Rala (Ras-related protein Ral-a) in Drosophila melanogaster

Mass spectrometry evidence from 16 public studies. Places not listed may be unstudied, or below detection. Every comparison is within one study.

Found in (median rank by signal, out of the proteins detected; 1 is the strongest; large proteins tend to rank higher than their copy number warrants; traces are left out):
head | #1200 of 4600 (4 studies, 400 to 1600)
S2R+ cells | #1200 of 4200 (1 study)
prepupa | #1600 of 6900 (1 study)
larva | #1400 of 5100 (2 studies, 1100 to 1700)
midgut | #970 of 2400 (1 study)
female reproductive tract | #900 of 1700 (1 study)
male accessory gland | #890 of 1500 (1 study)
whole body | #1700 of 4900 (2 studies, 1500 to 2000)
embryo | #1100 of 1600 (1 study)
testis | #3600 of 5700 (1 study)

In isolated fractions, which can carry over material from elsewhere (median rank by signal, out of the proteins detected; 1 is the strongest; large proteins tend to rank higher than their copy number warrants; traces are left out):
L2-4 cells, final pellet | #410 of 3300 (1 study)
L2-4 cells, membranes | #590 of 3900 (1 study)
S2 cells, lipid droplets | #640 of 4100 (1 study)
L2-4 cells, chromatin | #600 of 3400 (1 study)
L2-4 cells, soluble nuclear extract | #650 of 3800 (1 study)
L2-4 cells, cytoplasm | #690 of 3300 (1 study)
Kc167 cells, nucleus | #1000 of 3600 (1 study)

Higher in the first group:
P. entomophila infection (16 h) vs uninfected, in dissected guts of adult female Drosophila melanogaster: 2.1x (n=5)